== Bag5 – BAG family molecular chaperone regulator 5, Mus musculus ==

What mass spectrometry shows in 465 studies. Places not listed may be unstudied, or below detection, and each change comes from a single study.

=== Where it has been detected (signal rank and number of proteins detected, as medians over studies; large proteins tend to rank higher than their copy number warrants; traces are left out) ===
liver endothelial cells  rank 780 of 4100 (1 study)
liver sinusoidal endothelial cells  rank 1000 of 6500 (1 study)
glomerular endothelial cells  rank 930 of 4000 (1 study)
MH22a cells  rank 1300 of 6300 (1 study)
B16 cells  rank 1200 of 5600 (1 study)
cerebral microvessels  rank 820 of 2300 (1 study)
reticulocytes  rank 860 of 2500 (1 study)
lens fiber cells  rank 840 of 2300 (1 study)
testis  rank 1300 of 5500 (8 studies, middle half 1200 to 2300)
B16-F10 cells  rank 1500 of 7400 (1 study)
γδT17 cells  rank 1500 of 6100 (1 study)
round spermatids  rank 1600 of 6100 (2 studies, 1300 to 1800)
diaphragm  rank 1600 of 6100 (1 study)
morula  rank 1200 of 3300 (1 study)
sperm  rank 1400 of 4200 (3 studies, 830 to 1800)
hypothalamus  rank 1700 of 6200 (6 studies, 970 to 3500)
peritoneal macrophages  rank 1800 of 6800 (1 study)
skin fibroblasts  rank 1600 of 5400 (1 study)
kidney glomerulus  rank 2100 of 8800 (1 study)
cortex  rank 1700 of 5400 (2 studies, 1100 to 2300)
dorsal root ganglion  rank 2000 of 7900 (3 studies, 1900 to 2200)
cortical neurons (Mus musculus with West Nile virus)  rank 1600 of 4800 (1 study)
lens  rank 1300 of 3100 (2 studies, 990 to 1600)
nucleus accumbens  rank 1400 of 3600 (2 studies, 1100 to 1700)
striatum  rank 1800 of 5700 (7 studies, 1300 to 2300)
thalamus  rank 2300 of 8800 (1 study)
ear dermis  rank 1100 of 2000 (1 study)
lung  rank 1900 of 6000 (16 studies, middle half 1700 to 2800)
glomeruli  rank 2500 of 9700 (1 study)
gonadal adipose tissue  rank 2000 of 6400 (1 study)
sciatic nerve  rank 1900 of 5500 (6 studies, 1300 to 2200)
cerebral cortex  rank 2000 of 5600 (12 studies, middle half 1700 to 2200)
forebrain  rank 2300 of 7600 (1 study)
lung fibroblasts  rank 2300 of 7100 (1 study)
E0771 cells  rank 2100 of 6000 (1 study)
fibroblasts  rank 2400 of 7900 (1 study)
spleen B cells  rank 2100 of 5900 (2 studies, 1700 to 2500)
back skin dermis  rank 1200 of 1900 (1 study)
embryo head  rank 2400 of 7400 (1 study)
peritoneal exudate cells  rank 1900 of 4700 (1 study)
pericytes  rank 2000 of 5000 (1 study)
spinal cord  rank 2000 of 5300 (2 studies, 2000 to 2100)
ventral tegmental area  rank 1600 of 3200 (1 study)
neural retina  rank 2200 of 6200 (2 studies, 2100 to 2400)
blood progenitor cells  rank 2600 of 8300 (1 study)
corpus callosum  rank 2000 of 5100 (2 studies, 2000 to 2100)
colon epithelium (Mus musculus with Citrobacter rodentium)  rank 2300 of 6300 (1 study)
brain  rank 2200 of 5300 (40 studies, middle half 1800 to 2500)
thoracic aorta  rank 2700 of 7900 (1 study)
activated B cells  rank 2600 of 7800 (2 studies, 2300 to 3000)
neocortex  rank 2200 of 5100 (1 study)
primary neurons  rank 2900 of 9200 (1 study)
MutuDC cells  rank 2400 of 6400 (1 study)
pancreatic islets  rank 2600 of 7200 (4 studies, 1700 to 3500)
cortical neurons  rank 2300 of 5800 (6 studies, 1400 to 2900)
sublingual gland  rank 1900 of 3900 (1 study)
cortical thymic epithelial cells  rank 1700 of 2900 (1 study)
embryonic cerebral cortex  rank 2400 of 6200 (2 studies, 2300 to 2500)
hippocampus  rank 2100 of 4900 (30 studies, middle half 1800 to 2400)
brain endothelial cells  rank 2000 of 4300 (5 studies, 1200 to 2500)
frontal cortex  rank 2300 of 5400 (2 studies, 2200 to 2500)
midbrain  rank 2300 of 5100 (1 study)
Hoxb8-derived macrophages  rank 2300 of 5100 (2 studies, 2100 to 2400)
mesangial cells  rank 1900 of 3500 (1 study)
submandibular gland  rank 2000 of 3900 (1 study)
cerebellum  rank 2500 of 6000 (7 studies, 1800 to 3400)
nucleus pulposus  rank 2100 of 4300 (1 study)
peripheral nerve  rank 1700 of 2900 (1 study)
large intestine  rank 2700 of 7300 (1 study)
prefrontal cortex  rank 2400 of 5600 (4 studies, 1500 to 2800)
naive CD8+ T cells  rank 2200 of 4700 (2 studies, 2100 to 2400)
primary myoblasts  rank 2500 of 6000 (1 study)
heart left ventricle  rank 2300 of 5000 (3 studies, 2200 to 2800)
pancreas  rank 2800 of 7400 (2 studies, 2800 to 2900)
spleen T cells  rank 1900 of 3300 (1 study)
thymus  rank 2900 of 7800 (3 studies, 2500 to 3100)
muscle stem cells  rank 2500 of 5900 (2 studies, 1600 to 3400)
ML-1 cells  rank 2700 of 7000 (1 study)
visceral adipose tissue  rank 3100 of 8700 (1 study)
pancreatic cancer organoids  rank 2400 of 5100 (1 study)
LLC cells  rank 2400 of 5500 (1 study)
CD8+ T cells  rank 2700 of 6800 (9 studies, middle half 2500 to 3000)
neuroblastoma tumor  rank 3000 of 8200 (2 studies, 2700 to 3400)
forebrain excitatory neurons  rank 2300 of 4700 (1 study)
subcutaneous adipose tissue  rank 3100 of 8700 (1 study)
cardiac outflow tract  rank 2700 of 6200 (1 study)
cortical cultures  rank 2200 of 4200 (1 study)
olfactory bulb  rank 2000 of 3600 (3 studies, 1500 to 2400)
epididymal white adipose tissue  rank 2500 of 5500 (4 studies, 2000 to 3500)
naive CD4+ T cells  rank 2100 of 3800 (1 study)
spleen  rank 3000 of 7800 (8 studies, middle half 2500 to 3800)
peritoneal mast cells  rank 2300 of 4700 (1 study)
spinal cord stem cell cultures  rank 2400 of 4900 (1 study)
colon  rank 3200 of 8800 (3 studies, 1800 to 4500)
podocytes  rank 2600 of 5500 (2 studies, 1500 to 3600)
Th17 cells  rank 2700 of 6000 (1 study)
activated CD4+ T cells  rank 2400 of 4600 (2 studies, 1800 to 3000)
astrocytes  rank 2900 of 6800 (2 studies, 2800 to 3000)
NIH-3T3 cells  rank 2600 of 5700 (5 studies, 2300 to 3300)
B cells  rank 2900 of 6800 (2 studies, 2200 to 3600)
dentate gyrus  rank 2400 of 4700 (1 study)
gastrocnemius muscle  rank 2300 of 4100 (3 studies, 1400 to 2800)
right atrium  rank 2600 of 5500 (2 studies)
CD4+ T cells  rank 3000 of 7100 (6 studies, 2800 to 5300)
oocytes  rank 2200 of 3700 (1 study)
natural killer cells  rank 2400 of 4600 (2 studies, 2300 to 2500)
preCFU-E bone marrow progenitors  rank 2400 of 4400 (1 study)
bone marrow  rank 3100 of 7600 (2 studies, 2800 to 3500)
splenic red pulp macrophages  rank 2900 of 6400 (1 study)
glomerulus  rank 2300 of 4200 (3 studies, 2200 to 2600)
3T3-L1 adipocytes  rank 2000 of 3000 (1 study)
cultured microglia  rank 3000 of 7000 (1 study)
lung tumor  rank 2600 of 5000 (2 studies, 2000 to 3100)
MIN6 cells  rank 3300 of 8300 (1 study)
T-cell blasts  rank 2300 of 4100 (1 study)
embryonic fibroblasts  rank 3000 of 6700 (13 studies, middle half 2600 to 3800)
neural progenitor cells  rank 2500 of 4600 (2 studies, 1600 to 3400)
bEnd.3 cells  rank 2700 of 5300 (2 studies, 2400 to 3000)
hematopoietic progenitor cells  rank 3000 of 6600 (1 study)
small intestine  rank 2800 of 6000 (2 studies, 1900 to 3800)
cancer-associated fibroblasts  rank 2700 of 5500 (1 study)
retina  rank 2500 of 4500 (9 studies, middle half 2000 to 2600)
paw skin  rank 3100 of 6900 (2 studies, 3000 to 3200)
hippocampal neurons  rank 3200 of 7300 (2 studies, 3100 to 3200)
preMegE bone marrow progenitors  rank 2400 of 4200 (1 study)
spinal cord neural stem cells  rank 2700 of 5400 (1 study)
BV-2 cells  rank 2900 of 6200 (3 studies, 2700 to 3900)
subcutaneous white adipose tissue  rank 2900 of 6100 (3 studies, 1900 to 3900)
adipose tissue  rank 3100 of 6500 (1 study)
C2C12 cells  rank 3000 of 6100 (2 studies, 2800 to 3100)
left atrium  rank 2800 of 5300 (2 studies, 2600 to 2900)
brown adipose tissue  rank 3000 of 6000 (4 studies, 2100 to 3000)
spermatogonia  rank 3200 of 7300 (1 study)
dentate gyrus granule cell layer  rank 2300 of 3700 (1 study)
T cells  rank 3000 of 6100 (3 studies, 2200 to 4100)
spinal cord macrophages  rank 3500 of 8400 (1 study)
gonadal white adipocytes  rank 3400 of 7600 (1 study)
lymph node T cells  rank 3200 of 7000 (1 study)
hippocampal CA pyramidal cell layer  rank 2400 of 3800 (1 study)
Hoxb8 progenitor cells  rank 2700 of 4800 (1 study)
kidney  rank 3000 of 6000 (13 studies, middle half 2700 to 3800)
cortical cultures (Mus musculus with Human alphaherpesvirus 1)  rank 2500 of 4100 (1 study)
soleus muscle  rank 2700 of 4800 (3 studies, 2300 to 2700)
colon epithelial cells  rank 3200 of 6800 (3 studies, 2100 to 3500)
bone marrow-derived macrophages  rank 3100 of 6300 (5 studies, 2100 to 3400)
anterior presomitic mesoderm  rank 3400 of 7500 (1 study)
lung neutrophils  rank 2600 of 4200 (1 study)
immortalized bone marrow-derived macrophages  rank 2600 of 4400 (3 studies, 2300 to 3000)
NCU10K cells  rank 2400 of 3600 (1 study)
head  rank 3000 of 5800 (1 study)
muscle  rank 2400 of 3500 (2 studies, 2300 to 2400)
cultured hippocampal neurons  rank 2700 of 4400 (1 study)
heart  rank 2800 of 4800 (13 studies, middle half 2100 to 3000)
macrophages  rank 3000 of 5500 (2 studies, 2800 to 3200)
aorta  rank 2700 of 4600 (2 studies, 2600 to 2800)
right ventricle  rank 2800 of 4900 (3 studies, 2800 to 3000)
iKras PDAC cells  rank 2900 of 5100 (1 study)
Th2 cells  rank 3500 of 7200 (2 studies, 2200 to 4700)
cytotoxic T cells  rank 3300 of 6600 (5 studies, 2200 to 3500)
somites  rank 3600 of 7500 (1 study)
calvarial osteoblasts  rank 2900 of 4800 (1 study)
stomach  rank 3600 of 7700 (3 studies, 2800 to 4500)
liver  rank 3200 of 5700 (48 studies, middle half 2300 to 3400)
microglia  rank 3300 of 6100 (8 studies, middle half 2900 to 3400)
cortico-hippocampal neurons  rank 2600 of 3800 (1 study)
mast cells  rank 3400 of 6600 (1 study)
embryo  rank 3200 of 5700 (1 study)
fetal liver HSPCs  rank 2600 of 3800 (1 study)
inhibitory forebrain neurons  rank 2600 of 3800 (1 study)
bone marrow pro/pre-B cells  rank 2800 of 4200 (1 study)
distal colon  rank 3300 of 6000 (1 study)
skeletal muscle  rank 2800 of 4200 (6 studies, 2100 to 4000)
circle of Willis  rank 2700 of 4000 (1 study)
pluripotent stem cells  rank 3600 of 7000 (1 study)
proximal colon  rank 3300 of 5900 (1 study)
gastric epithelial cells  rank 2900 of 4400 (1 study)
Ba/F3 cells  rank 3100 of 4900 (1 study)
Paneth cells (Mus musculus with Salmonella enterica)  rank 3000 of 4600 (1 study)
left ventricle  rank 3100 of 4900 (4 studies, 2900 to 3500)
AML cells  rank 3300 of 5600 (1 study)
ileum  rank 3500 of 6100 (1 study)
posterior presomitic mesoderm  rank 3800 of 7400 (1 study)
tenocytes  rank 3500 of 6200 (1 study)
Paneth cells  rank 3000 of 4600 (1 study)
embryonic stem cells  rank 3500 of 6000 (12 studies, middle half 2600 to 4100)
Hepa 1-6 cells  rank 3500 of 6100 (2 studies, 2900 to 4100)
preosteoclasts  rank 3400 of 5600 (1 study)
LM3 cells  rank 3500 of 5800 (1 study)
cortical GFP-negative cells  rank 3100 of 4700 (1 study)
spermatocytes  rank 3800 of 7000 (1 study)
hepatocytes  rank 3900 of 7100 (2 studies, 3700 to 4200)
retinal progenitor cells  rank 3300 of 4700 (1 study)
ovary  rank 4000 of 6900 (2 studies, 3800 to 4100)
RAW264.7 cells  rank 3400 of 5100 (2 studies)
marginal zone B cells  rank 3300 of 4900 (1 study)
splenic marginal zone B cells  rank 3400 of 4900 (1 study)
IMG microglial cells  rank 4300 of 8100 (1 study)
immortalized macrophages  rank 3400 of 4900 (1 study)
hepatoma cells  rank 4500 of 8600 (1 study)
Neuro-2a cells  rank 4200 of 7200 (2 studies, 3700 to 4700)
small cell lung cancer cells  rank 3800 of 5700 (1 study)
leukemia stem cells  rank 4000 of 6100 (2 studies, 2500 to 5400)
BMA3.1A7 cells  rank 3800 of 5500 (1 study)
intestinal epithelial cells  rank 4400 of 7300 (1 study)
blood myeloid cells  rank 4200 of 6000 (1 study)
intestine  rank 4800 of 7800 (2 studies, 4500 to 5100)
bone marrow inflammatory monocytes  rank 4500 of 6700 (1 study)
pancreatic cancer cells  rank 4700 of 7100 (1 study)
kidney tubules  rank 4500 of 6600 (1 study)

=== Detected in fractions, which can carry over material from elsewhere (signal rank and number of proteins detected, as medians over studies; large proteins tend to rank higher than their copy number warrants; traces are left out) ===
B16-F10 cells, extracellular vesicles  rank 240 of 1500 (1 study)
B16-F10 cells, protein aggregates  rank 270 of 1400 (1 study)
B16-F1 cells, extracellular vesicles  rank 330 of 1500 (1 study)
brain and spinal cord, myelin  rank 730 of 4400 (1 study)
hippocampus, synaptosomes  rank 620 of 2400 (1 study)
striatum, synaptosomes  rank 1300 of 7800 (1 study)
brain microvessels, microvascular fragments  rank 1600 of 9100 (1 study)
brain, membranes  rank 1200 of 4600 (1 study)
cerebral cortex, synaptoneurosomes  rank 1900 of 8600 (1 study)

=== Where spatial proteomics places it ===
endoplasmic reticulum  cortical neurons, primary neurons
nucleus  liver

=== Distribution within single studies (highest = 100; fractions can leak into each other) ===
brain 100, liver 63, kidney 52
brain 100, lung 80, subcutaneous white adipose tissue 77, heart 71, down to bone marrow 43
dorsal spinal cord 100, dorsal root ganglion 60, sciatic nerve 48, paw skin 27
fractions of neural stem cells: cytosol 100, whole 59, nucleus 23
fractions of 4T1 cells: small extracellular vesicles 100, large extracellular vesicles 48, 2800 g pellet 38, motile vesicles 31, down to blebbisomes 29

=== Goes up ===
primary CD4+ T cells from mice transduced with an empty vector | CD3/CD28 activation for 48 h vs non-stimulated, empty vector | 1.5× (n=4)
mouse embryonic stem cell-derived gastruloids | 120 h vs 0 h | 1.5× (n=3)
cultured mouse keratinocytes co-cultured with dermal fibroblasts | Foxn1 overexpression vs GFP control, both in normoxia | 1.8×
kidney of 21-month-old male C57BL/6J mice | young plasma sEV injection vs PBS injection | 1.3× (n=4)
mouse kidney medullary (KM) cells | ethanol vs untreated, in Bbs4 knockout cells | quantified only in Bbs4 KO EtOH (n=3)
mouse NIH-3T3 fibroblasts | valinomycin vs vehicle | quantified only in Valinomycin (n=3)
small intestinal crypts of young mice | dietary restriction vs ad libitum feeding | 2.1× (n=4)
sorted male germ cells from mouse testis | zygotene vs leptotene spermatocytes | 1.6× (n=3)
sorted male germ cells from mouse testis | early pachytene vs zygotene spermatocytes | 1.5× (n=3)

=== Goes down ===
B cells purified from lymph nodes of adult C57BL/6 mice | anti-CD40 (40 h) vs naive | 1.6× (n=3)
B cells purified from lymph nodes of adult C57BL/6 mice | anti-CD40 + IL-4 (40 h) vs naive | 1.9× (n=3)
B cells purified from lymph nodes of adult C57BL/6 mice | anti-IgM (40 h) vs naive | 1.7× (n=3)
B cells purified from lymph nodes of adult C57BL/6 mice | anti-IgM + anti-CD40 (40 h) vs naive | 1.5× (n=3); this study has 2 more such comparisons
EpCAM+ colonic epithelial cells sorted from distal colon of C57BL/6 mice | wild-type C. rodentium-attached cells (6 dpi) vs uninfected | 1.4× (n=3)
EpCAM+ colonic epithelial cells sorted from distal colon of C57BL/6 mice | CRM12 C. rodentium-attached cells (6 dpi) vs uninfected | 1.4× (n=3)
EpCAM+ colonic epithelial cells sorted from distal colon of C57BL/6 mice | C. rodentium-attached vs non-attached cells, wild-type infection at 6 dpi | 1.4× (n=3)
EpCAM+ colonic epithelial cells sorted from distal colon of C57BL/6 mice | C. rodentium-attached vs non-attached cells, CRM12 infection at 6 dpi | 1.5× (n=3)
mouse embryonic fibroblasts and early iPSC colonies during reprogramming with Yamanaka factors | CYLD-deficient vs wild-type, day 3 of reprogramming | 1.5× (n=3)
mouse embryonic fibroblasts and early iPSC colonies during reprogramming with Yamanaka factors | CYLD-deficient vs wild-type, day 4 of reprogramming | 1.5× (n=3)
mouse embryonic fibroblasts and early iPSC colonies during reprogramming with Yamanaka factors | day 3 vs day 0 of reprogramming, CYLD-deficient | 1.7× (n=3)
immortalized mouse embryonic fibroblasts | Clpp knockout plus Lonp1 knockdown vs control | quantified only in control (n=3)
immortalized mouse embryonic fibroblasts | Lonp1 siRNA knockdown vs non-targeting siRNA, both in Clpp knockout cells | quantified only in CLPP KO (n=3)
mouse embryonic stem cells (E14TG2a) differentiated towards epiblast-like cells | 48 h of epiblast-like cell induction vs untreated | 1.5× (n=4)
mouse E14Tg2a embryonic stem cells | epiblast-like stem cells (72 h) vs 2iL ground state | 2× (n=3)
epididymal visceral white adipose tissue of mice | 4 weeks high-fat diet then 4 weeks chow vs 8 weeks regular chow | 3.2× (n=5)
livers of adult female mice after 24 h fasting | hepatocyte Tsc1 knockout with RagA GTP vs wild type | 1.4× (n=4)
testes of adult mice | Mov10l1 conditional knockout vs littermate control | 1.9× (n=5)

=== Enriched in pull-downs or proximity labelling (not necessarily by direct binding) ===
immunoprecipitates from BCR-ABL1-transformed mouse pre-B leukemia cells with inducible beta-catenin stabilization | anti-beta-catenin pull-down vs control IgG | quantified only in beta-catenin IP (n=3)
affinity pull-downs from cultured mouse cells | wild-type bait pull-down vs control pull-down | quantified only in wild-type bait (n=3)
affinity pull-downs from cultured mouse cells | TUBA4A pull-down vs GFP alone | quantified only in TUBA4A bait (n=8)

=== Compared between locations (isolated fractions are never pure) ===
extracellular vesicles from mouse 4T1 breast cancer cells | MoVes vs small EVs | 2.8× lower (n=3)
extracellular vesicles from mouse 4T1 breast cancer cells | MoVes vs large EVs | 1.7× lower (n=3)
Mus musculus | cTECs vs mTECs | 1.4× higher (n=3)
Mus musculus | dorsal spinal cord vs dorsal root ganglia | 1.7× higher (n=6)
Mus musculus | kidney vs brain | 2× lower (n=2)
Mus musculus | liver vs brain | 1.6× lower (n=2)
Mus musculus nuclear extract | lung vs liver, ZT7 | 2× higher (n=3)
Mus musculus nuclear extract | lung vs liver, ZT10 | 2× higher (n=3)
Mus musculus | mesangial cells vs endothelial cells | 3.4× lower (n=5)
mouse neural stem cells | nucleus vs whole cell input | 2.6× lower (n=4)
mouse neural stem cells | nucleus vs cytosol | 4.4× lower (n=4)
Mus musculus | podocytes vs endothelial cells | 3× lower (n=5)